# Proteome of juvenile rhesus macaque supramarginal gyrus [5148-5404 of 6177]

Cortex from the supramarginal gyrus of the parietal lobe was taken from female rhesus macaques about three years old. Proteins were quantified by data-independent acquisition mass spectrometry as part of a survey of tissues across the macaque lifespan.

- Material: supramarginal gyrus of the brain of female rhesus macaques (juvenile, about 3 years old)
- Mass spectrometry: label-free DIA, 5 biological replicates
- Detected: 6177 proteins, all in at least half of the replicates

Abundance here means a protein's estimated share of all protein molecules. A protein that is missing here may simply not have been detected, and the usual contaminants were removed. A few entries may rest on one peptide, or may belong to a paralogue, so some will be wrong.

| gene or accession | protein | abundance (ppm) | seen in |
| --- | --- | --- | --- |
| C17orf100 | Uncharacterized protein C17orf100 | 3.5 | 5/5 |
| MTRF1L | Peptide chain release factor 1-like, mitochondrial | 3.5 | 5/5 |
| TERF2 | Telomeric repeat-binding factor 2 | 3.5 | 5/5 |
| RBM10 | RNA binding motif protein 10 | 3.5 | 5/5 |
| A0A1D5QPV5 |  | 3.5 | 5/5 |
| UBAC1 | Ubiquitin-associated domain-containing protein 1 | 3.5 | 5/5 |
| IQSEC3 | IQ motif and SEC7 domain-containing protein 3 | 3.5 | 5/5 |
| C16H17orf49 | BPTF-associated chromatin complex component 1 | 3.5 | 5/5 |
| LRRC4C | Leucine rich repeat containing 4C | 3.5 | 5/5 |
| CERT1 | Ceramide transfer protein | 3.5 | 5/5 |
| EGK_06959 | Ig-like domain-containing protein | 3.5 | 5/5 |
| NEU1 | Sialidase-1 | 3.5 | 5/5 |
| A0A1D5Q0U4 |  | 3.5 | 5/5 |
| CA8 | Carbonic anhydrase | 3.5 | 5/5 |
| EGK_15918 | G protein-regulated inducer of neurite outgrowth 3 | 3.5 | 5/5 |
| CYP27A1 | Cytochrome P450 family 27 subfamily A member 1 | 3.5 | 5/5 |
| PAK4 | non-specific serine/threonine protein kinase | 3.5 | 5/5 |
| ZNRF2 | E3 ubiquitin-protein ligase ZNRF2 | 3.5 | 5/5 |
| GGA2 | Golgi associated, gamma adaptin ear containing, ARF binding protein 2 | 3.5 | 5/5 |
| CDC16 | Cell division cycle 16 | 3.5 | 5/5 |
| GATC | Glutamyl-tRNA(Gln) amidotransferase subunit C, mitochondrial | 3.5 | 5/5 |
| A0A1D5QJ94 |  | 3.5 | 5/5 |
| INPP5J | Phosphatidylinositol 4,5-bisphosphate 5-phosphatase A | 3.5 | 5/5 |
| A0A1D5Q4K0 |  | 3.5 | 4/5 |
| HSPB6 | Heat shock protein beta-6 | 3.5 | 5/5 |
| ALOX15 | Arachidonate 15-lipoxygenase | 3.5 | 4/5 |
| RAP2C | Ras-related protein Rap-2 | 3.5 | 5/5 |
| PRKCI | Protein kinase C | 3.5 | 5/5 |
| SERPINC1 | Antithrombin-III | 3.5 | 5/5 |
| A0A1D5QVQ6 |  | 3.5 | 5/5 |
| WASHC4 | WASH complex subunit 4 | 3.5 | 5/5 |
| A0A1D5Q460 |  | 3.5 | 4/5 |
| ATP13A2 | Polyamine-transporting ATPase 13A2 | 3.5 | 4/5 |
| TAFA1 | Protein FAM19A1 | 3.5 | 4/5 |
| EGK_09827 | WD repeat-containing protein 18 | 3.5 | 5/5 |
| SLAIN2 | SLAIN motif family member 2 | 3.5 | 5/5 |
| RSL1D1 | Ribosomal L1 domain-containing protein 1 | 3.5 | 4/5 |
| A0A1D5QHE4 |  | 3.5 | 4/5 |
| EGK_06896 | Interleukin-18 | 3.5 | 4/5 |
| FGFR1 | Fibroblast growth factor receptor | 3.5 | 5/5 |
| PIK3IP1 | Phosphoinositide-3-kinase-interacting protein 1 | 3.5 | 5/5 |
| RNF20 | E3 ubiquitin protein ligase | 3.5 | 5/5 |
| STAMBPL1 | AMSH-like protease | 3.5 | 5/5 |
| F6S127 |  | 3.5 | 5/5 |
| FLRT3 | Leucine-rich repeat transmembrane protein FLRT3 | 3.5 | 5/5 |
| GARNL3 | GTPase-activating Rap/Ran-GAP domain-like protein 3 | 3.5 | 5/5 |
| UBR3 | E3 ubiquitin-protein ligase | 3.4 | 5/5 |
| KCNAB1 | Voltage-gated potassium channel subunit beta-1 | 3.4 | 5/5 |
| A0A1D5QN10 |  | 3.4 | 5/5 |
| ANKIB1 | Ankyrin repeat and IBR domain-containing protein 1 | 3.4 | 5/5 |
| PHYKPL | 5-phosphohydroxy-L-lysine phospho-lyase | 3.4 | 4/5 |
| GRAMD1B | GRAM domain containing 1B | 3.4 | 5/5 |
| SRPRA | Signal recognition particle receptor subunit alpha | 3.4 | 5/5 |
| BTAF1 | B-TFIID TATA-box binding protein associated factor 1 | 3.4 | 5/5 |
| EGK_05656 | Sulfotransferase | 3.4 | 4/5 |
| S1PR5 | Sphingosine 1-phosphate receptor 5 | 3.4 | 4/5 |
| YTHDF2 | YTH domain-containing family protein | 3.4 | 5/5 |
| A0A1D5R473 |  | 3.4 | 5/5 |
| NUP155 | Nuclear pore complex protein Nup155 | 3.4 | 5/5 |
| LOC114677048 | trypsin | 3.4 | 3/5 |
| F6Z9D7 |  | 3.4 | 5/5 |
| RNF114 | E3 ubiquitin-protein ligase RNF114 | 3.4 | 5/5 |
| EGK_07278 | K Homology domain-containing protein | 3.4 | 5/5 |
| TRIM25 | E3 ubiquitin/ISG15 ligase TRIM25 | 3.4 | 5/5 |
| ALDH16A1 | Aldehyde dehydrogenase family 16 member A1 | 3.4 | 5/5 |
| STS | Steroid sulfatase | 3.4 | 5/5 |
| FEN1 | Flap endonuclease 1 | 3.4 | 3/5 |
| XAB2 | Pre-mRNA-splicing factor SYF1 | 3.4 | 5/5 |
| F7A8N0 |  | 3.4 | 4/5 |
| F7ACM0 |  | 3.4 | 5/5 |
| HDAC5 | Histone deacetylase | 3.4 | 5/5 |
| EGK_11687 | Elongator complex protein 6 | 3.4 | 5/5 |
| RIOX1 | Bifunctional lysine-specific demethylase and histidyl-hydroxylase | 3.4 | 5/5 |
| A0A1D5RDH1 |  | 3.4 | 5/5 |
| AS3MT | Arsenite methyltransferase | 3.4 | 5/5 |
| UBP1 | Upstream-binding protein 1 | 3.4 | 5/5 |
| PPP6R1 | Protein phosphatase 6 regulatory subunit 1 | 3.4 | 5/5 |
| ANKRD27 | Ankyrin repeat domain-containing protein 27 | 3.4 | 5/5 |
| FLJ44606 | Glutaredoxin-like protein | 3.4 | 5/5 |
| GALNT2 | Polypeptide N-acetylgalactosaminyltransferase | 3.4 | 5/5 |
| ACOX3 | Acyl-coenzyme A oxidase | 3.4 | 5/5 |
| C1H1orf50 | Chromosome 1 C1orf50 homolog | 3.4 | 5/5 |
| DCAF6 | DDB1- and CUL4-associated factor 6 | 3.4 | 5/5 |
| MAFG | Transcription factor MafG | 3.4 | 3/5 |
| A0A1D5QIT0 |  | 3.4 | 5/5 |
| ISLR2 | Immunoglobulin superfamily containing leucine-rich repeat protein 2 | 3.4 | 5/5 |
| F7CMI5 |  | 3.4 | 5/5 |
| ACOT11 | Acyl-CoA thioesterase 11 | 3.4 | 4/5 |
| PANK2 | pantothenate kinase | 3.4 | 5/5 |
| ITGB4 | Integrin beta | 3.4 | 5/5 |
| APC | Adenomatous polyposis coli protein | 3.4 | 5/5 |
| ABCA8 | ATP binding cassette subfamily A member 8 | 3.4 | 5/5 |
| UFSP2 | Ufm1-specific protease 2 | 3.4 | 5/5 |
| TAF9B | TATA-box binding protein associated factor 9b | 3.4 | 5/5 |
| NYAP2 | Neuronal tyrosine-phosphorylated phosphoinositide-3-kinase adaptor 2 | 3.4 | 5/5 |
| NDUFAF8 | NADH:ubiquinone oxidoreductase complex assembly factor 8 | 3.4 | 5/5 |
| STAT3 | Signal transducer and activator of transcription | 3.4 | 5/5 |
| PDE8A | Phosphodiesterase | 3.4 | 3/5 |
| EGK_10857 | L-fucose dehydrogenase | 3.4 | 5/5 |
| CDH12 | Cadherin-12 | 3.4 | 4/5 |
| A0A1D5RHC7 |  | 3.4 | 5/5 |
| APOH | Beta-2-glycoprotein 1 | 3.4 | 4/5 |
| EGK_16133 | ATP-binding cassette sub-family E member 1 | 3.3 | 3/5 |
| DOCK1 | Dedicator of cytokinesis 1 | 3.3 | 5/5 |
| RECQL | ATP-dependent DNA helicase | 3.3 | 5/5 |
| C1H1orf43 | Chromosome 1 C1orf43 homolog | 3.3 | 5/5 |
| EGK_05476 | Lipid droplet-regulating VLDL assembly factor AUP1 | 3.3 | 5/5 |
| PRKAG2 | Protein kinase AMP-activated non-catalytic subunit gamma 2 | 3.3 | 5/5 |
| ZNF638 | Zinc finger protein 638 | 3.3 | 5/5 |
| A0A1D5RAZ4 |  | 3.3 | 5/5 |
| EIF2D | Eukaryotic translation initiation factor 2D | 3.3 | 5/5 |
| A0A1D5R9F3 |  | 3.3 | 5/5 |
| A0A1D5QLY0 |  | 3.3 | 5/5 |
| ARHGEF17 | Rho guanine nucleotide exchange factor 17 | 3.3 | 5/5 |
| GCHFR | GTP cyclohydrolase 1 feedback regulatory protein | 3.3 | 5/5 |
| A0A1D5Q360 |  | 3.3 | 5/5 |
| EGK_09125 | non-specific serine/threonine protein kinase | 3.3 | 5/5 |
| OGFOD3 | 2-oxoglutarate and iron-dependent oxygenase domain-containing protein 3 | 3.3 | 5/5 |
| ENKD1 | Glucose-fructose oxidoreductase domain-containing protein 2 | 3.3 | 4/5 |
| F6S139 |  | 3.3 | 5/5 |
| SASH1 | SAM and SH3 domain-containing protein 1 | 3.3 | 5/5 |
| TBR1 | T-box brain protein 1 | 3.3 | 5/5 |
| F7FZR5 |  | 3.3 | 5/5 |
| CAMK2N2 | Calcium/calmodulin-dependent protein kinase II inhibitor 2 | 3.3 | 4/5 |
| TDP2 | Tyrosyl-DNA phosphodiesterase 2 | 3.3 | 5/5 |
| ELMOD1 | ELMO domain containing 1 | 3.3 | 5/5 |
| DPH1 | 2-(3-amino-3-carboxypropyl)histidine synthase subunit 1 | 3.3 | 5/5 |
| DOHH | Deoxyhypusine hydroxylase | 3.3 | 4/5 |
| AFTPH | Aftiphilin | 3.3 | 5/5 |
| NUB1 | NEDD8 ultimate buster 1 | 3.3 | 5/5 |
| INIP | SOSS complex subunit C | 3.3 | 5/5 |
| HACL1 | 2-hydroxyacyl-CoA lyase 1 | 3.3 | 5/5 |
| FAIM | Fas apoptotic inhibitory molecule 1 | 3.3 | 5/5 |
| DTYMK | Thymidylate kinase | 3.3 | 5/5 |
| SPATS2L | SPATS2-like protein isoform a | 3.3 | 5/5 |
| BIRC6 | Dual E2 ubiquitin-conjugating enzyme/E3 ubiquitin-protein ligase BIRC6 | 3.3 | 5/5 |
| ITIH4 | Inter-alpha-trypsin inhibitor heavy chain 4 | 3.3 | 5/5 |
| A0A1D5R8P4 |  | 3.3 | 5/5 |
| A0A1D5R1P4 |  | 3.2 | 5/5 |
| A0A1D5QWG2 |  | 3.2 | 5/5 |
| CFH | Complement factor H | 3.2 | 5/5 |
| DNAJB14 | DnaJ homolog subfamily B member 14 | 3.2 | 5/5 |
| GIGYF1 | GRB10 interacting GYF protein 1 | 3.2 | 4/5 |
| F6QKR4 |  | 3.2 | 3/5 |
| A0A1D5RAX2 |  | 3.2 | 5/5 |
| EXD2 | Exonuclease 3'-5' domain-containing protein 2 | 3.2 | 5/5 |
| A0A1D5R5K9 |  | 3.2 | 5/5 |
| A0A1D5R581 |  | 3.2 | 5/5 |
| TYW5 | tRNA wybutosine-synthesizing protein 5 | 3.2 | 5/5 |
| HECTD1 | E3 ubiquitin-protein ligase | 3.2 | 5/5 |
| MOSPD2 | Motile sperm domain-containing protein 2 | 3.2 | 4/5 |
| FAM116B | Family with sequence similarity 116, member B | 3.2 | 5/5 |
| EGK_07156 | UDP-N-acetylhexosamine pyrophosphorylase-like protein 1 | 3.2 | 5/5 |
| RPIA | Ribose-5-phosphate isomerase | 3.2 | 5/5 |
| TCOF1 | Treacle ribosome biosis factor 1 | 3.2 | 5/5 |
| SLC4A1AP | Solute carrier family 4 member 1 adaptor protein | 3.2 | 5/5 |
| A0A1D5QCH9 |  | 3.2 | 5/5 |
| A0A1D5R2Y6 |  | 3.2 | 5/5 |
| UBA52 | Ubiquitin-ribosomal protein eL40 fusion protein | 3.2 | 4/5 |
| NUP153 | Nuclear pore complex protein Nup153 | 3.2 | 5/5 |
| EGK_01630 | Transport and Golgi organization protein 1 homolog | 3.2 | 5/5 |
| F6V8D4 |  | 3.2 | 5/5 |
| EGK_11884 | Phosphatidylinositol 4,5-bisphosphate 3-kinase catalytic subunit alpha isoform | 3.2 | 5/5 |
| NUP210 | Nuclear pore membrane glycoprotein 210 | 3.2 | 5/5 |
| ZC3H7A | Zinc finger CCCH-type containing 7A | 3.2 | 5/5 |
| AFG1L | AFG1-like ATPase | 3.2 | 5/5 |
| A0A1D5RAD9 |  | 3.2 | 5/5 |
| A0A1D5RD63 |  | 3.2 | 5/5 |
| EGK_04091 | UHRF1-binding protein 1-like protein | 3.2 | 5/5 |
| EGK_16174 | Pleiotropic regulator 1 | 3.2 | 5/5 |
| MAGED2 | MAGE family member D2 | 3.2 | 5/5 |
| NFIB | Nuclear factor 1 | 3.2 | 5/5 |
| SCAF1 | SR-related CTD associated factor 1 | 3.2 | 5/5 |
| EGK_08266 | RNA demethylase ALKBH5 | 3.2 | 5/5 |
| PLXND1 | Plexin-D1 | 3.2 | 5/5 |
| NF2 | NF2, moesin-ezrin-radixin like (MERLIN) tumor suppressor | 3.2 | 5/5 |
| RBM26 | RNA-binding protein 26 | 3.2 | 5/5 |
| KCNJ9 | G protein-activated inward rectifier potassium channel 3 | 3.2 | 5/5 |
| F7CVK1 |  | 3.2 | 5/5 |
| A0A1D5QQ67 |  | 3.2 | 5/5 |
| A0A1D5QIH7 |  | 3.2 | 5/5 |
| SBF2 | SET binding factor 2 | 3.1 | 5/5 |
| PPHLN1 | Periphilin 1 | 3.1 | 5/5 |
| A0A1D5QZX3 |  | 3.1 | 5/5 |
| PDE1C | Phosphodiesterase | 3.1 | 5/5 |
| ITGB2 | Integrin beta | 3.1 | 5/5 |
| ZW10 | Centromere/kinetochore protein zw10 homolog | 3.1 | 5/5 |
| TCF25 | Transcription factor 25 | 3.1 | 5/5 |
| EGK_03232 | Voltage-dependent L-type calcium channel subunit alpha | 3.1 | 5/5 |
| MANBA | Beta-mannosidase | 3.1 | 4/5 |
| PLPP1 | Phospholipid phosphatase 1 | 3.1 | 5/5 |
| ZNF483 | Zinc finger protein 483 | 3.1 | 5/5 |
| USP39 | ubiquitinyl hydrolase 1 | 3.1 | 4/5 |
| AMOT | Angiomotin | 3.1 | 5/5 |
| TMEM132D | Transmembrane protein 132D | 3.1 | 5/5 |
| DERPC | DERPC proline and glycine rich nuclear protein | 3.1 | 5/5 |
| FRMD5 | FERM domain-containing protein 5 | 3.1 | 5/5 |
| F6RY62 |  | 3.1 | 5/5 |
| NAA30 | N-alpha-acetyltransferase 30 | 3.1 | 5/5 |
| A0A1D5QV17 |  | 3.1 | 5/5 |
| CCNH | Cyclin-H | 3.1 | 3/5 |
| EGK_12594 | ubiquitinyl hydrolase 1 | 3.1 | 4/5 |
| EGK_08829 | Formin like 1 | 3.1 | 5/5 |
| EXTL2 | Exostosin-like 2 | 3.1 | 5/5 |
| NAA20 | N-alpha-acetyltransferase 20 | 3.1 | 5/5 |
| CALY | Calcyon neuron specific vesicular protein | 3.1 | 4/5 |
| TSPAN15 | Tetraspanin | 3.1 | 5/5 |
| NEK1 | non-specific serine/threonine protein kinase | 3.1 | 5/5 |
| ARMH3 | UPF0668 protein C10orf76 | 3.1 | 5/5 |
| MIPEP | Mitochondrial intermediate peptidase | 3.1 | 5/5 |
| ACP6 | Lysophosphatidic acid phosphatase type 6 | 3.1 | 5/5 |
| THUMPD1 | THUMP domain-containing protein 1 | 3.1 | 5/5 |
| NHSL3 | NHS like 3 | 3.1 | 5/5 |
| MAX | Protein max | 3.1 | 5/5 |
| EGK_13616 | General transcription factor II-I | 3.1 | 5/5 |
| AAK1 | AP2 associated kinase 1 | 3.1 | 4/5 |
| F6SFU7 |  | 3.1 | 5/5 |
| GRAMD4 | GRAM domain-containing protein 4 | 3 | 5/5 |
| A0A1D5R247 |  | 3 | 5/5 |
| F7G828 |  | 3 | 5/5 |
| TBC1D7 | TBC1 domain family member 7 | 3 | 4/5 |
| A0A1D5QR60 |  | 3 | 4/5 |
| PAQR9 | Progestin and adipoQ receptor family member 9 | 3 | 4/5 |
| PPP4R2 | Serine/threonine-protein phosphatase 4 regulatory subunit 2 | 3 | 4/5 |
| RETREG1 | Reticulophagy regulator 1 | 3 | 5/5 |
| EGK_00063 | Spondin domain-containing protein | 3 | 3/5 |
| RAB43 | Pre-mRNA-splicing factor ISY1 homolog | 3 | 5/5 |
| CPEB4 | Cytoplasmic polyadenylation element binding protein 4 | 3 | 5/5 |
| UPRT | Uracil phosphoribosyltransferase homolog | 3 | 5/5 |
| TRIM36 | Tripartite motif-containing protein 5 | 3 | 5/5 |
| SMAD3 | Mothers against decapentaplegic homolog | 3 | 4/5 |
| A0A1D5Q309 |  | 3 | 3/5 |
| A0A1D5Q552 | Uncharacterized protein | 3 | 5/5 |
| CHD5 | Chromodomain helicase DNA binding protein 5 | 3 | 4/5 |
| TNFRSF21 | Tumor necrosis factor receptor superfamily member 21 | 3 | 5/5 |
| LOC714190 | Ig-like domain-containing protein | 3 | 5/5 |
| ATL3 | Atlastin GTPase 3 | 3 | 5/5 |
| ABHD14B | Putative protein-lysine deacylase ABHD14B | 3 | 4/5 |
| LRIG1 | Leucine rich repeats and immunoglobulin like domains 1 | 3 | 5/5 |
| EGK_03765 | Integrin alpha-7 | 3 | 5/5 |
| EGK_02151 | ATP-binding cassette sub-family B member 10, mitochondrial | 3 | 5/5 |
| TRAPPC8 | Trafficking protein particle complex subunit 8 | 3 | 5/5 |
| NPDC1 | Neural proliferation, differentiation and control 1 | 3 | 5/5 |
| SH2D3C | SH2 domain containing 3C | 3 | 5/5 |
| PGAM2 | Phosphoglycerate mutase | 3 | 5/5 |
| F6SR16 |  | 3 | 5/5 |
| PRP4K | Serine/threonine-protein kinase PRP4 homolog | 3 | 5/5 |
| ADCK5 | AarF domain containing kinase 5 | 3 | 4/5 |
| VTN | Vitronectin | 3 | 3/5 |
| EIF1B | Eukaryotic Translation initiation factor 1B | 3 | 5/5 |
| TNS2 | Tensin-2 | 3 | 5/5 |
| A0A1D5R6V8 |  | 3 | 5/5 |
| SUN1 | SUN domain-containing protein 1 isoform a | 3 | 5/5 |
| GIMAP4 | GTPase, IMAP family member 4 | 3 | 5/5 |
| SOS1 | Son of sevenless homolog 1 | 3 | 5/5 |
| EGK_01036 | G-protein-signaling modulator 2 | 3 | 5/5 |
| MAN2A2 | Alpha-mannosidase | 3 | 5/5 |